# Slc38a9, Neutral amino acid transporter 9 in Mus musculus

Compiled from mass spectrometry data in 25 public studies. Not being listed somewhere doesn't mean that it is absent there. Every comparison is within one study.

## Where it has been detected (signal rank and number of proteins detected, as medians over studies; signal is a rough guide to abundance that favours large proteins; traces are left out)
  liver-recruited macrophages	no. 2100 of 4600 (1 study)
  Hoxb8-derived macrophages	no. 2900 of 4300 (1 study)
  microglia	no. 4100 of 7800 (2 studies, 3400 to 4800)
  mast cells	no. 4200 of 6600 (1 study)
  splenic red pulp macrophages	no. 4300 of 6400 (1 study)
  hepatocytes	no. 4700 of 7100 (2 studies, 4500 to 5000)
  embryonic fibroblasts	no. 4900 of 7600 (2 studies, 4100 to 5700)
  liver	no. 5200 of 8300 (2 studies, 4300 to 6000)
  hippocampus	no. 5300 of 8400 (1 study)
  BV-2 cells	no. 5300 of 8100 (1 study)
  IMG microglial cells	no. 5300 of 8100 (1 study)
  pancreas	no. 5100 of 7400 (2 studies, 4900 to 5300)

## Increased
  Compound 27 Elovl1 inhibitor (7 days) vs vehicle [membrane fraction of bone marrow cells from INR leukemic mice co-cultured with bone marrow endothelial cells]: 2.1x (n=3)
  Usp30 knockout vs wild type, IL-2 maintained [in vitro activated cytotoxic T lymphocytes from mouse, maintained in IL-2]: 2.1x (n=4)
  Usp30 knockout vs wild type, both restimulated with anti-CD3 for 4.5 h plus cycloheximide [in vitro activated cytotoxic T lymphocytes from mouse, maintained in IL-2]: 7.4x (n=4)
  postnatal day 10 vs day 5 [oocytes isolated from mouse ovaries]: 1.6x (n=6)
  postnatal day 15 vs day 10 [oocytes isolated from mouse ovaries]: 1.9x (n=6)

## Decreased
  cycloheximide (12 h) vs untreated (12 h) [cultured early preimplantation embryos of mice]: quantified only in Control 12 h (n=2)

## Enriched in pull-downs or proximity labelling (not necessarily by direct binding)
  LysoTag lysosome IP vs mock IP, VPS35 D620N [anti-HA pull-downs from immortalized mouse embryonic fibroblasts]: quantified only in D620N lysosome IP (n=6)
  LysoTag lysosome IP vs mock IP [anti-HA pull-downs from homozygous VPS35 D620N knock-in mouse embryonic fibroblasts]: 22x (n=6)
  LysoTag (L+) lysosome IP vs control (L-) IP [lysosome immunoprecipitates from liver of adult mice]: 80x (n=3)
  TMEM192-3xHA anti-HA LysoIP vs untagged background, cells without human APOE [anti-HA lysosome immunoprecipitates from mouse Neuro-2a neuroblastoma cells]: 150x (n=3)
  TMEM192-3xHA anti-HA LysoIP vs untagged background, cells expressing human APOE3 [anti-HA lysosome immunoprecipitates from mouse Neuro-2a neuroblastoma cells]: 100x (n=3)
  TMEM192-3xHA anti-HA LysoIP vs untagged background, cells expressing human APOE4 [anti-HA lysosome immunoprecipitates from mouse Neuro-2a neuroblastoma cells]: 110x (n=3)

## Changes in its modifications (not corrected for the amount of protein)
  S3 phosphorylation (Q8BGD6): HBSS starvation (1 h) vs fed DMEM, in ULK1-re-expressing cells [ULK1/ULK2 double knockout mouse embryonic fibroblasts]: 2.6x lower (n=5)
  Y40 phosphotyrosine (Q8BGD6): Fgfr2 lacking exon 18 vs full-length Fgfr2 [mouse NMuMG mammary epithelial cells stably expressing the indicated construct]: 2.8x lower (n=3)